Sus scrofa chromosome 11 open reading frame 68 (C11orf68)

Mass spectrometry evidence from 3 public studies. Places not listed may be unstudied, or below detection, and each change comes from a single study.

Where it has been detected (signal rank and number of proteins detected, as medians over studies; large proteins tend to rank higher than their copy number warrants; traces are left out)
* longissimus dorsi muscle | no. 1900 of 5100 (1 study)
* granulosa cells | no. 2600 of 4300 (1 study)
* right ventricle | no. 3100 of 5000 (1 study)
* left atrium | no. 3300 of 5200 (1 study)
* right atrium | no. 3400 of 5200 (1 study)
* left ventricle | no. 3400 of 5000 (1 study)